**rCG_19928 (RCG19928) in Rattus norvegicus [A6KTD4]**

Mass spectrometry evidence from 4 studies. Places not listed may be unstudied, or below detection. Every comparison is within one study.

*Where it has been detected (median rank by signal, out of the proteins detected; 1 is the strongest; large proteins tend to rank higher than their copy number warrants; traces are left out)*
• biotube graft | #490 of 1600 (1 study)
• cardiomyocyte-neuron co-culture | #620 of 2500 (1 study)
• visual cortex | #1200 of 1900 (1 study)
• cardiomyocytes | #2800 of 4000 (1 study)